ddost.L, Dolichyl-diphosphooligosaccharide--protein glycosyltransferase 48 kDa subunit in Xenopus laevis [A0A1L8FPF9]

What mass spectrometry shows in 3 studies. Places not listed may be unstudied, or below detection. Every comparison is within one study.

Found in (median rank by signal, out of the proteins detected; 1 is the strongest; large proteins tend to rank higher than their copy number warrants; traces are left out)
oocytes: rank 1100 of 5100 (1 study)
animal cap blastomeres: rank 420 of 740 (1 study)

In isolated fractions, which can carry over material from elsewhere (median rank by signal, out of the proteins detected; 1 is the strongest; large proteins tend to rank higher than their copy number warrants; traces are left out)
egg extract, sucrose gradient fraction: rank 340 of 2000 (1 study)